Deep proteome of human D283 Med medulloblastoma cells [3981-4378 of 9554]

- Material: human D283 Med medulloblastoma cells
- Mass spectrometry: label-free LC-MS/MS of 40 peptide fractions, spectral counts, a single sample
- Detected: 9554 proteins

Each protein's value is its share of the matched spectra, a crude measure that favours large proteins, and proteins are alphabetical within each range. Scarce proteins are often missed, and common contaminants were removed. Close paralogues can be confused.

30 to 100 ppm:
- AASDHPPT (L-aminoadipate-semialdehyde dehydrogenase-phosphopantetheinyl transferase) [Q9NRN7]
- ABRAXAS2 (BRISC complex subunit Abraxas 2) [Q15018]
- ACBD5 (Acyl-CoA-binding domain-containing protein 5) [Q5T8D3]
- ACOT1 (Acyl-coenzyme A thioesterase 1) [Q86TX2]
- ACTR10 (Actin-related protein 10) [Q9NZ32]
- ADAM9 (Disintegrin and metalloproteinase domain-containing protein 9) [Q13443]
- ADGRA3 (Adhesion G protein-coupled receptor A3) [Q8IWK6]
- AKAP10 (A-kinase anchor protein 10, mitochondrial) [O43572]
- AKAP11 (A-kinase anchor protein 11) [Q9UKA4]
- AKT1 (RAC-alpha serine/threonine-protein kinase) [P31749]
- ALAS1 (5-aminolevulinate synthase, non-specific, mitochondrial) [P13196]
- ALDH5A1 (Succinate-semialdehyde dehydrogenase, mitochondrial) [P51649]
- ALG12 (Dol-P-Man:Man(7)GlcNAc(2)-PP-Dol alpha-1,6-mannosyltransferase) [Q9BV10]
- ALG8 (Dolichyl pyrophosphate Glc1Man9GlcNAc2 alpha-1,3-glucosyltransferase) [Q9BVK2]
- ANKRD44 (Serine/threonine-protein phosphatase 6 regulatory ankyrin repeat subunit B) [Q8N8A2]
- ANKRD52 (Serine/threonine-protein phosphatase 6 regulatory ankyrin repeat subunit C) [Q8NB46]
- AP2S1 (AP-2 complex subunit sigma) [P53680]
- APIP (Methylthioribulose-1-phosphate dehydratase) [Q96GX9]
- APP (Amyloid-beta precursor protein) [P05067]
- ARHGAP12 (Rho GTPase-activating protein 12) [Q8IWW6]
- ARHGAP23 (Rho GTPase-activating protein 23) [Q9P227]
- ARHGAP9 (Rho GTPase-activating protein 9) [Q9BRR9]
- ARID3B (AT-rich interactive domain-containing protein 3B) [Q8IVW6]
- ARMC1 (Armadillo repeat-containing protein 1) [Q9NVT9]
- ARMC6 (Armadillo repeat-containing protein 6) [Q6NXE6]
- ARRB2 (Beta-arrestin-2) [P32121]
- ARSK (Arylsulfatase K) [Q6UWY0]
- AS3MT (Arsenite methyltransferase) [Q9HBK9]
- ATF7 (Cyclic AMP-dependent transcription factor ATF-7) [P17544]
- ATN1 (Atrophin-1) [P54259]
- ATP2B3 (Plasma membrane calcium-transporting ATPase 3) [Q16720]
- ATP6V1D (V-type proton ATPase subunit D) [Q9Y5K8]
- ATXN7L2 (Ataxin-7-like protein 2) [Q5T6C5]
- AURKA (Aurora kinase A) [O14965]
- B3GNT2 (N-acetyllactosaminide beta-1,3-N-acetylglucosaminyltransferase 2) [Q9NY97]
- B4GALT1 (Beta-1,4-galactosyltransferase 1) [P15291]
- BCAR3 (Breast cancer anti-estrogen resistance protein 3) [O75815]
- BCO1 (Beta,beta-carotene 15,15'-dioxygenase) [Q9HAY6]
- BDH1 (D-beta-hydroxybutyrate dehydrogenase, mitochondrial) [Q02338]
- BMP2K (BMP-2-inducible protein kinase) [Q9NSY1]
- BPNT2 (Golgi-resident adenosine 3',5'-bisphosphate 3'-phosphatase) [Q9NX62]
- BRAP (BRCA1-associated protein) [Q7Z569]
- BRSK2 (Serine/threonine-protein kinase BRSK2) [Q8IWQ3]
- BUB1 (Mitotic checkpoint serine/threonine-protein kinase BUB1) [O43683]
- C2CD5 (C2 domain-containing protein 5) [Q86YS7]
- C3orf38 (Uncharacterized protein C3orf38) [Q5JPI3]
- CACTIN (Splicing factor Cactin) [Q8WUQ7]
- CAST (Calpastatin) [P20810]
- CBL (E3 ubiquitin-protein ligase CBL) [P22681]
- CBLB (E3 ubiquitin-protein ligase CBL-B) [Q13191]
- CCNB1 (G2/mitotic-specific cyclin-B1) [P14635]
- CDC45 (Cell division control protein 45 homolog) [O75419]
- CHEK1 (Serine/threonine-protein kinase Chk1) [O14757]
- CHEK2 (Serine/threonine-protein kinase Chk2) [O96017]
- CHMP4B (Charged multivesicular body protein 4b) [Q9H444]
- CLGN (Calmegin) [O14967]
- CLP1 (Polyribonucleotide 5'-hydroxyl-kinase Clp1) [Q92989]
- CLPTM1L (Lipid scramblase CLPTM1L) [Q96KA5]
- CLSPN (Claspin) [Q9HAW4]
- CLTCL1 (Clathrin heavy chain 2) [P53675]
- CMBL (Carboxymethylenebutenolidase homolog) [Q96DG6]
- CNNM2 (Metal transporter CNNM2) [Q9H8M5]
- CNOT11 (CCR4-NOT transcription complex subunit 11) [Q9UKZ1]
- CNOT3 (CCR4-NOT transcription complex subunit 3) [O75175]
- CNTFR (Ciliary neurotrophic factor receptor subunit alpha) [P26992]
- CNTN3 (Contactin-3) [Q9P232]
- COASY (Bifunctional coenzyme A synthase) [Q13057]
- COG6 (Conserved oligomeric Golgi complex subunit 6) [Q9Y2V7]
- COMMD2 (COMM domain-containing protein 2) [Q86X83]
- COPS8 (COP9 signalosome complex subunit 8) [Q99627]
- CRAMP1 (Protein cramped-like) [Q96RY5]
- CRTC3 (CREB-regulated transcription coactivator 3) [Q6UUV7]
- CTIF (CBP80/20-dependent translation initiation factor) [O43310]
- DAGLB (Diacylglycerol lipase-beta) [Q8NCG7]
- DBNL (Drebrin-like protein) [Q9UJU6]
- DDHD1 (Phospholipase DDHD1) [Q8NEL9]
- DECR2 (Peroxisomal 2,4-dienoyl-CoA reductase [(3E)-enoyl-CoA-producing]) [Q9NUI1]
- DENND4B (DENN domain-containing protein 4B) [O75064]
- DGKE (Diacylglycerol kinase epsilon) [P52429]
- DHRS4 (Dehydrogenase/reductase SDR family member 4) [Q9BTZ2]
- DNAJC21 (DnaJ homolog subfamily C member 21) [Q5F1R6]
- DNM1 (Dynamin-1) [Q05193]
- DOCK10 (Dedicator of cytokinesis protein 10) [Q96BY6]
- DPP8 (Dipeptidyl peptidase 8) [Q6V1X1]
- DPP9 (Dipeptidyl peptidase 9) [Q86TI2]
- DRG2 (Developmentally-regulated GTP-binding protein 2) [P55039]
- DSTYK (Dual serine/threonine and tyrosine protein kinase) [Q6XUX3]
- ECD (Protein ecdysoneless homolog) [O95905]
- ECHDC1 (Ethylmalonyl-CoA decarboxylase) [Q9NTX5]
- EDF1 (Endothelial differentiation-related factor 1) [O60869]
- EIF5 (Eukaryotic translation initiation factor 5) [P55010]
- EIPR1 (EARP and GARP complex-interacting protein 1) [Q53HC9]
- ELMOD2 (ELMO domain-containing protein 2) [Q8IZ81]
- ELP4 (Elongator complex protein 4) [Q96EB1]
- EMC7 (Endoplasmic reticulum membrane protein complex subunit 7) [Q9NPA0]
- EPN1 (Epsin-1) [Q9Y6I3]
- ERCC1 (DNA excision repair protein ERCC-1) [P07992]
- EXOSC1 (Exosome complex component CSL4) [Q9Y3B2]
- EXOSC7 (Exosome complex component RRP42) [Q15024]
- EXOSC8 (Exosome complex component RRP43) [Q96B26]
- EXTL2 (Exostosin-like 2) [Q9UBQ6]
- FAAP100 (Fanconi anemia core complex-associated protein 100) [Q0VG06]
- FAHD1 (Oxaloacetate tautomerase FAHD1, mitochondrial) [Q6P587]
- FAM169A (Soluble lamin-associated protein of 75 kDa) [Q9Y6X4]
- FAM8A1 (Protein FAM8A1) [Q9UBU6]
- FBF1 (Fas-binding factor 1) [Q8TES7]
- FBN1 (Fibrillin-1) [P35555]
- FBXO30 (F-box only protein 30) [Q8TB52]
- FCHO2 (F-BAR domain only protein 2) [Q0JRZ9]
- FIBP (Acidic fibroblast growth factor intracellular-binding protein) [O43427]
- FIG4 (Polyphosphoinositide phosphatase) [Q92562]
- FZD6 (Frizzled-6) [O60353]
- GABPA (GA-binding protein alpha chain) [Q06546]
- GALNT14 (Polypeptide N-acetylgalactosaminyltransferase 14) [Q96FL9]
- GDPD1 (Lysophospholipase D GDPD1) [Q8N9F7]
- GEMIN2 (Gem-associated protein 2) [O14893]
- GLI3 (Transcriptional activator GLI3) [P10071]
- GNG5 (Guanine nucleotide-binding protein G(I)/G(S)/G(O) subunit gamma-5) [P63218]
- GOLM1 (Golgi membrane protein 1) [Q8NBJ4]
- GPX1 (Glutathione peroxidase 1) [P07203]
- GRIPAP1 (GRIP1-associated protein 1) [Q4V328]
- GSS (Glutathione synthetase) [P48637]
- GTF2H2 (General transcription factor IIH subunit 2) [Q13888]
- GTPBP2 (GTP-binding protein 2) [Q9BX10]
- H2AZ1/H2AZ2 (Histone H2A.Z) [P0C0S5]
- HDHD3 (Haloacid dehalogenase-like hydrolase domain-containing protein 3) [Q9BSH5]
- HEATR3 (HEAT repeat-containing protein 3) [Q7Z4Q2]
- HEXA (Beta-hexosaminidase subunit alpha) [P06865]
- HIBADH (3-hydroxyisobutyrate dehydrogenase, mitochondrial) [P31937]
- HLCS (Biotin--protein ligase) [P50747]
- HMBOX1 (Homeobox-containing protein 1) [Q6NT76]
- HMGA1 (High mobility group protein HMG-I/HMG-Y) [P17096]
- HMMR (Hyaluronan mediated motility receptor) [O75330]
- HOMER2 (Homer protein homolog 2) [Q9NSB8]
- HOMEZ (Homeobox and leucine zipper protein Homez) [Q8IX15]
- HPRT1 (Hypoxanthine-guanine phosphoribosyltransferase) [P00492]
- ICE2 (Little elongation complex subunit 2) [Q659A1]
- ICMT (Protein-S-isoprenylcysteine O-methyltransferase) [O60725]
- IFT80 (Intraflagellar transport protein 80 homolog) [Q9P2H3]
- IKBIP (Inhibitor of nuclear factor kappa-B kinase-interacting protein) [Q70UQ0]
- IMPDH1 (Inosine-5'-monophosphate dehydrogenase 1) [P20839]
- INTS14 (Integrator complex subunit 14) [Q96SY0]
- ISG20L2 (Interferon-stimulated 20 kDa exonuclease-like 2) [Q9H9L3]
- ISOC2 (Isochorismatase domain-containing protein 2) [Q96AB3]
- IST1 (IST1 homolog) [P53990]
- ITGA1 (Integrin alpha-1) [P56199]
- IWS1 (Protein IWS1 homolog) [Q96ST2]
- KAT14 (Cysteine-rich protein 2-binding protein) [Q9H8E8]
- KDM5D (Lysine-specific demethylase 5D) [Q9BY66]
- KIF5A (Kinesin heavy chain isoform 5A) [Q12840]
- KLHL22 (Kelch-like protein 22) [Q53GT1]
- KLHL8 (Kelch-like protein 8) [Q9P2G9]
- KLHL9 (Kelch-like protein 9) [Q9P2J3]
- KRI1 (Protein KRI1 homolog) [Q8N9T8]
- LAMP1 (Lysosome-associated membrane glycoprotein 1) [P11279]
- LAMTOR2 (Ragulator complex protein LAMTOR2) [Q9Y2Q5]
- LATS1 (Serine/threonine-protein kinase LATS1) [O95835]
- LCMT2 (tRNA wybutosine-synthesizing protein 4) [O60294]
- LETMD1 (LETM1 domain-containing protein 1) [Q6P1Q0]
- LIMK2 (LIM domain kinase 2) [P53671]
- LONP2 (Lon protease homolog 2, peroxisomal) [Q86WA8]
- LRFN1 (Leucine-rich repeat and fibronectin type III domain-containing protein 1) [Q9P244]
- LRRC14 (Leucine-rich repeat-containing protein 14) [Q15048]
- LRRC42 (Leucine-rich repeat-containing protein 42) [Q9Y546]
- LRRCC1 (Leucine-rich repeat and coiled-coil domain-containing protein 1) [Q9C099]
- LRRN2 (Leucine-rich repeat neuronal protein 2) [O75325]
- LYN (Tyrosine-protein kinase Lyn) [P07948]
- LYPLAL1 (Lysophospholipase-like protein 1) [Q5VWZ2]
- LZTS2 (Leucine zipper putative tumor suppressor 2) [Q9BRK4]
- MAP2 (Microtubule-associated protein 2) [P11137]
- MAP4K3 (Mitogen-activated protein kinase kinase kinase kinase 3) [Q8IVH8]
- MAPK3 (Mitogen-activated protein kinase 3) [P27361]
- MAPRE2 (Microtubule-associated protein RP/EB family member 2) [Q15555]
- MCM10 (Protein MCM10 homolog) [Q7L590]
- MESD (LRP chaperone MESD) [Q14696]
- METAP2 (Methionine aminopeptidase 2) [P50579]
- MGAT1 (Alpha-1,3-mannosyl-glycoprotein 2-beta-N-acetylglucosaminyltransferase) [P26572]
- MICALL1 (MICAL-like protein 1) [Q8N3F8]
- MPG (DNA-3-methyladenine glycosylase) [P29372]
- MPHOSPH8 (M-phase phosphoprotein 8) [Q99549]
- MROH1 (Maestro heat-like repeat-containing protein family member 1) [Q8NDA8]
- MRPL22 (Large ribosomal subunit protein uL22m) [Q9NWU5]
- MRPL27 (Large ribosomal subunit protein bL27m) [Q9P0M9]
- MRPL47 (Large ribosomal subunit protein uL29m) [Q9HD33]
- MRPS21 (Small ribosomal subunit protein bS21m) [P82921]
- MSL1 (Male-specific lethal 1 homolog) [Q68DK7]
- MSL2 (E3 ubiquitin-protein ligase MSL2) [Q9HCI7]
- MSRB2 (Methionine-R-sulfoxide reductase B2, mitochondrial) [Q9Y3D2]
- MTG2 (Mitochondrial ribosome-associated GTPase 2) [Q9H4K7]
- MTMR10 (Myotubularin-related protein 10) [Q9NXD2]
- MTO1 (5-taurinomethyluridine-[tRNA] synthase subunit MTO1, mitochondrial) [Q9Y2Z2]
- MUTYH (Adenine DNA glycosylase) [Q9UIF7]
- MVK (Mevalonate kinase) [Q03426]
- MYBL2 (Myb-related protein B) [P10244]
- MYG1 (MYG1 exonuclease) [Q9HB07]
- NCBP3 (Nuclear cap-binding protein subunit 3) [Q53F19]
- NCK1 (SH2/SH3 adapter protein NCK1) [P16333]
- NCKIPSD (NCK-interacting protein with SH3 domain) [Q9NZQ3]
- NDUFB7 (NADH dehydrogenase [ubiquinone] 1 beta subcomplex subunit 7) [P17568]
- NDUFB8 (NADH dehydrogenase [ubiquinone] 1 beta subcomplex subunit 8, mitochondrial) [O95169]
- NEK1 (Serine/threonine-protein kinase Nek1) [Q96PY6]
- NEK4 (Serine/threonine-protein kinase Nek4) [P51957]
- NELFE (Negative elongation factor E) [P18615]
- NGDN (Neuroguidin) [Q8NEJ9]
- NME2 (Nucleoside diphosphate kinase B) [P22392]
- NME4 (Nucleoside diphosphate kinase, mitochondrial) [O00746]
- NME7 (Nucleoside diphosphate kinase homolog 7) [Q9Y5B8]
- NOA1 (Nitric oxide-associated protein 1) [Q8NC60]
- NOP53 (Ribosome biogenesis protein NOP53) [Q9NZM5]
- NOS1AP (Carboxyl-terminal PDZ ligand of neuronal nitric oxide synthase protein) [O75052]
- NR2F6 (Nuclear receptor subfamily 2 group F member 6) [P10588]
- NSMAF (Protein FAN) [Q92636]
- NSUN6 (tRNA (cytosine(72)-C(5))-methyltransferase NSUN6) [Q8TEA1]
- NUCB2 (Nucleobindin-2) [P80303]
- OSBPL9 (Oxysterol-binding protein-related protein 9) [Q96SU4]
- OXR1 (Oxidation resistance protein 1) [Q8N573]
- PAAF1 (Proteasomal ATPase-associated factor 1) [Q9BRP4]
- PACS2 (Phosphofurin acidic cluster sorting protein 2) [Q86VP3]
- PACSIN3 (Protein kinase C and casein kinase substrate in neurons protein 3) [Q9UKS6]
- PAK4 (Serine/threonine-protein kinase PAK 4) [O96013]
- PAM (Peptidyl-glycine alpha-amidating monooxygenase) [P19021]
- PASK (PAS domain-containing serine/threonine-protein kinase) [Q96RG2]
- PCARE (Photoreceptor cilium actin regulator) [A6NGG8]
- PCYOX1L (Prenylcysteine oxidase 1-like) [Q8NBM8]
- PDCD7 (Programmed cell death protein 7) [Q8N8D1]
- PDK3 ([Pyruvate dehydrogenase (acetyl-transferring)] kinase isozyme 3, mitochondrial) [Q15120]
- PDLIM1 (PDZ and LIM domain protein 1) [O00151]
- PDXP (Chronophin) [Q96GD0]
- PDZD2 (PDZ domain-containing protein 2) [O15018]
- PEX12 (Peroxisome assembly protein 12) [O00623]
- PEX16 (Peroxisomal membrane protein PEX16) [Q9Y5Y5]
- PEX5L (PEX5-related protein) [Q8IYB4]
- PEX6 (Peroxisomal ATPase PEX6) [Q13608]
- PHC3 (Polyhomeotic-like protein 3) [Q8NDX5]
- PHF1 (PHD finger protein 1) [O43189]
- PHF21A (PHD finger protein 21A) [Q96BD5]
- PHYHD1 (Phytanoyl-CoA dioxygenase domain-containing protein 1) [Q5SRE7]
- PIAS4 (E3 SUMO-protein ligase PIAS4) [Q8N2W9]
- PIGN (GPI ethanolamine phosphate transferase 1) [O95427]
- PIK3AP1 (Phosphoinositide 3-kinase adapter protein 1) [Q6ZUJ8]
- PITPNB (Phosphatidylinositol transfer protein beta isoform) [P48739]
- PKNOX2 (Homeobox protein PKNOX2) [Q96KN3]
- PLCD1 (1-phosphatidylinositol 4,5-bisphosphate phosphodiesterase delta-1) [P51178]
- PLEKHG3 (Pleckstrin homology domain-containing family G member 3) [A1L390]
- PLS1 (Plastin-1) [Q14651]
- POLI (DNA polymerase iota) [Q9UNA4]
- POLR1C (DNA-directed RNA polymerases I and III subunit RPAC1) [O15160]
- PPFIA1 (Liprin-alpha-1) [Q13136]
- PPFIA3 (Liprin-alpha-3) [O75145]
- PPP1R13B (Apoptosis-stimulating of p53 protein 1) [Q96KQ4]
- PPP1R18 (Phostensin) [Q6NYC8]
- PPP2R3A (Serine/threonine-protein phosphatase 2A regulatory subunit B'' subunit alpha) [Q06190]
- PRDM15 (PR domain zinc finger protein 15) [P57071]
- PRMT9 (Protein arginine N-methyltransferase 9) [Q6P2P2]
- PRR14 (Proline-rich protein 14) [Q9BWN1]
- PRUNE1 (Exopolyphosphatase PRUNE1) [Q86TP1]
- PRUNE2 (Protein prune homolog 2) [Q8WUY3]
- PSMB3 (Proteasome subunit beta type-3) [P49720]
- PTP4A2 (Protein tyrosine phosphatase type IVA 2) [Q12974]
- PTPA (Serine/threonine-protein phosphatase 2A activator) [Q15257]
- PTRH1 (Peptidyl-tRNA hydrolase) [Q86Y79]
- PXN (Paxillin) [P49023]
- Q9UF83 (Uncharacterized protein DKFZp434B061)
- RAB11FIP5 (Rab11 family-interacting protein 5) [Q9BXF6]
- RAB26 (Ras-related protein Rab-26) [Q9ULW5]
- RABEP1 (Rab GTPase-binding effector protein 1) [Q15276]
- RABEP2 (Rab GTPase-binding effector protein 2) [Q9H5N1]
- RABGAP1L (Rab GTPase-activating protein 1-like) [Q5R372]
- RBM45 (RNA-binding protein 45) [Q8IUH3]
- RCOR2 (REST corepressor 2) [Q8IZ40]
- RDH10 (Retinol dehydrogenase 10) [Q8IZV5]
- RESF1 (Retroelement silencing factor 1) [Q9HCM1]
- REV1 (DNA repair protein REV1) [Q9UBZ9]
- RIMS2 (Regulating synaptic membrane exocytosis protein 2) [Q9UQ26]
- RIPK2 (Receptor-interacting serine/threonine-protein kinase 2) [O43353]
- RMC1 (Regulator of MON1-CCZ1 complex) [Q96DM3]
- RMI1 (RecQ-mediated genome instability protein 1) [Q9H9A7]
- RNF121 (E3 ubiquitin ligase RNF121) [Q9H920]
- RNF123 (E3 ubiquitin-protein ligase RNF123) [Q5XPI4]
- RPIA (Ribose-5-phosphate isomerase) [P49247]
- RPP25L (Ribonuclease P protein subunit p25-like protein) [Q8N5L8]
- RPS27/RPS27L (Small ribosomal subunit protein eS27) [P42677]
- RPS6KA5 (Ribosomal protein S6 kinase alpha-5) [O75582]
- RRAGC (Ras-related GTP-binding protein C) [Q9HB90]
- RRAS (Ras-related protein R-Ras) [P10301]
- RSRC2 (Arginine/serine-rich coiled-coil protein 2) [Q7L4I2]
- RTN4RL2 (Reticulon-4 receptor-like 2) [Q86UN3]
- RTTN (Rotatin) [Q86VV8]
- RUFY2 (RUN and FYVE domain-containing protein 2) [Q8WXA3]
- SAMD11 (Sterile alpha motif domain-containing protein 11) [Q96NU1]
- SASS6 (Spindle assembly abnormal protein 6 homolog) [Q6UVJ0]
- SATB2 (DNA-binding protein SATB2) [Q9UPW6]
- SDF2 (Stromal cell-derived factor 2) [Q99470]
- SEC61G (Protein transport protein Sec61 subunit gamma) [P60059]
- SEPSECS (O-phosphoseryl-tRNA(Sec) selenium transferase) [Q9HD40]
- SEPTIN5 (Septin-5) [Q99719]
- SERAC1 (Protein SERAC1) [Q96JX3]
- SERGEF (Secretion-regulating guanine nucleotide exchange factor) [Q9UGK8]
- SEZ6L2 (Seizure 6-like protein 2) [Q6UXD5]
- SF3B5 (Splicing factor 3B subunit 5) [Q9BWJ5]
- SGO2 (Shugoshin 2) [Q562F6]
- SKIC8 (Superkiller complex protein 8) [Q9GZS3]
- SLC12A7 (Solute carrier family 12 member 7) [Q9Y666]
- SLC1A5 (Neutral amino acid transporter B(0)) [Q15758]
- SLC25A15 (Mitochondrial ornithine transporter 1) [Q9Y619]
- SLC25A21 (Mitochondrial 2-oxodicarboxylate carrier) [Q9BQT8]
- SLC2A1 (Solute carrier family 2, facilitated glucose transporter member 1) [P11166]
- SMCR8 (Guanine nucleotide exchange protein SMCR8) [Q8TEV9]
- SMG6 (Telomerase-binding protein EST1A) [Q86US8]
- SMPD2 (Sphingomyelin phosphodiesterase 2) [O60906]
- SMPDL3B (Acid sphingomyelinase-like phosphodiesterase 3b) [Q92485]
- SNIP1 (Smad nuclear-interacting protein 1) [Q8TAD8]
- SNTA1 (Alpha-1-syntrophin) [Q13424]
- SNX12 (Sorting nexin-12) [Q9UMY4]
- SPAG1 (Sperm-associated antigen 1) [Q07617]
- SPEG (Striated muscle preferentially expressed protein kinase) [Q15772]
- SPINDOC (Spindlin interactor and repressor of chromatin-binding protein) [Q9BUA3]
- SREK1 (Splicing regulatory glutamine/lysine-rich protein 1) [Q8WXA9]
- SSR1 (Translocon-associated protein subunit alpha) [P43307]
- STAM (Signal transducing adapter molecule 1) [Q92783]
- STARD9 (StAR-related lipid transfer protein 9) [Q9P2P6]
- STBD1 (Starch-binding domain-containing protein 1) [O95210]
- STIM1 (Stromal interaction molecule 1) [Q13586]
- SUDS3 (Sin3 histone deacetylase corepressor complex component SDS3) [Q9H7L9]
- SUMO1 (Small ubiquitin-related modifier 1) [P63165]
- SWAP70 (Switch-associated protein 70) [Q9UH65]
- SYK (Tyrosine-protein kinase SYK) [P43405]
- SYNJ2 (Synaptojanin-2) [O15056]
- TACC3 (Transforming acidic coiled-coil-containing protein 3) [Q9Y6A5]
- TAPT1 (Transmembrane anterior posterior transformation protein 1 homolog) [Q6NXT6]
- TBC1D2B (TBC1 domain family member 2B) [Q9UPU7]
- TCTN3 (Tectonic-3) [Q6NUS6]
- TDP1 (Tyrosyl-DNA phosphodiesterase 1) [Q9NUW8]
- TERF1 (Telomeric repeat-binding factor 1) [P54274]
- TERF2IP (Telomeric repeat-binding factor 2-interacting protein 1) [Q9NYB0]
- TGFBRAP1 (Transforming growth factor-beta receptor-associated protein 1) [Q8WUH2]
- TMCO1 (Calcium load-activated calcium channel) [Q9UM00]
- TMED4 (Transmembrane emp24 domain-containing protein 4) [Q7Z7H5]
- TMEM131L (Transmembrane protein 131-like) [A2VDJ0]
- TMEM94 (Transmembrane protein 94) [Q12767]
- TMX3 (Protein disulfide-isomerase TMX3) [Q96JJ7]
- TNIP1 (TNFAIP3-interacting protein 1) [Q15025]
- TOR3A (Torsin-3A) [Q9H497]
- TP53 (Cellular tumor antigen p53) [P04637]
- TRABD (TraB domain-containing protein) [Q9H4I3]
- TRAPPC13 (Trafficking protein particle complex subunit 13) [A5PLN9]
- TRIM13 (E3 ubiquitin-protein ligase TRIM13) [O60858]
- TRIM2 (Tripartite motif-containing protein 2) [Q9C040]
- TRUB2 (Pseudouridylate synthase TRUB2, mitochondrial) [O95900]
- TSEN2 (tRNA-splicing endonuclease subunit Sen2) [Q8NCE0]
- TTC14 (Tetratricopeptide repeat protein 14) [Q96N46]
- TULP1 (Tubby-related protein 1) [O00294]
- TXLNA (Alpha-taxilin) [P40222]
- TXNL4A (Thioredoxin-like protein 4A) [P83876]
- UACA (Uveal autoantigen with coiled-coil domains and ankyrin repeats) [Q9BZF9]
- UBE2D3/UBE2D2 (Ubiquitin-conjugating enzyme E2 D3) [P61077]
- UBXN6 (UBX domain-containing protein 6) [Q9BZV1]
- UCHL3 (Ubiquitin carboxyl-terminal hydrolase isozyme L3) [P15374]
- UCHL5 (Ubiquitin carboxyl-terminal hydrolase isozyme L5) [Q9Y5K5]
- UCKL1 (Uridine-cytidine kinase-like 1) [Q9NWZ5]
- UIMC1 (BRCA1-A complex subunit RAP80) [Q96RL1]
- UNC5B (Netrin receptor UNC5B) [Q8IZJ1]
- UPF3B (Regulator of nonsense transcripts 3B) [Q9BZI7]
- UQCRB (Cytochrome b-c1 complex subunit 7) [P14927]
- USP6NL (USP6 N-terminal-like protein) [Q92738]
- UXS1 (UDP-glucuronic acid decarboxylase 1) [Q8NBZ7]
- VANGL2 (Vang-like protein 2) [Q9ULK5]
- VAT1L (Synaptic vesicle membrane protein VAT-1 homolog-like) [Q9HCJ6]
- VPS26B (Vacuolar protein sorting-associated protein 26B) [Q4G0F5]
- VPS33B (Vacuolar protein sorting-associated protein 33B) [Q9H267]
- VPS51 (Vacuolar protein sorting-associated protein 51 homolog) [Q9UID3]
- WARS1 (Tryptophan--tRNA ligase, cytoplasmic) [P23381]
- WARS2 (Tryptophan--tRNA ligase, mitochondrial) [Q9UGM6]
- WASF1 (Actin-binding protein WASF1) [Q92558]
- WASHC2A (WASH complex subunit 2A) [Q641Q2]
- WASL (Actin nucleation-promoting factor WASL) [O00401]
- WDR13 (WD repeat-containing protein 13) [Q9H1Z4]
- WFS1 (Wolframin) [O76024]
- XIAP (E3 ubiquitin-protein ligase XIAP) [P98170]
- YWHAB (14-3-3 protein beta/alpha) [P31946]
- ZBED5 (Zinc finger BED domain-containing protein 5) [Q49AG3]
- ZBED6 (Zinc finger BED domain-containing protein 6) [P86452]
- ZBTB11 (Zinc finger and BTB domain-containing protein 11) [O95625]
- ZBTB2 (Zinc finger and BTB domain-containing protein 2) [Q8N680]
- ZBTB9 (Zinc finger and BTB domain-containing protein 9) [Q96C00]
- ZC3H3 (Zinc finger CCCH domain-containing protein 3) [Q8IXZ2]
- ZFP3 (Zinc finger protein 3 homolog) [Q96NJ6]
- ZFPL1 (Zinc finger protein-like 1) [O95159]
- ZFYVE9 (Zinc finger FYVE domain-containing protein 9) [O95405]
- ZKSCAN4 (Zinc finger protein with KRAB and SCAN domains 4) [Q969J2]
- ZNF22 (Zinc finger protein 22) [P17026]
- ZNF227 (Zinc finger protein 227) [Q86WZ6]
- ZNF672 (Zinc finger protein 672) [Q499Z4]
- ZNF7 (Zinc finger protein 7) [P17097]
- ZNF70 (Zinc finger protein 70) [Q9UC06]
- ZNF740 (Zinc finger protein 740) [Q8NDX6]
- ZNF865 (Zinc finger protein 865) [P0CJ78]
- ZZZ3 (ZZ-type zinc finger-containing protein 3) [Q8IYH5]